MYLPF – Myosin light chain, phosphorylatable, fast skeletal muscle, Sus scrofa

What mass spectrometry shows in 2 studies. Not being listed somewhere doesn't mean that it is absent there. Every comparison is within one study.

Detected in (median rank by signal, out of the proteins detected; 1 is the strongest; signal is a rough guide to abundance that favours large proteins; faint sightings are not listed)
skeletal muscle  no. 2 of 780 (1 study)

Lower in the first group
exudate from pork longissimus lumborum muscle, peptides below 10 kDa | storage at 4 C for 15 days vs fresh | 3.1x (n=3)
exudate from pork longissimus lumborum muscle, peptides below 10 kDa | storage at 10 C for 72 hours vs fresh | 4.7x (n=3)
exudate from pork longissimus lumborum muscle, peptides below 10 kDa | storage at 25 C for 15 hours vs fresh | quantified only in fresh (n=3)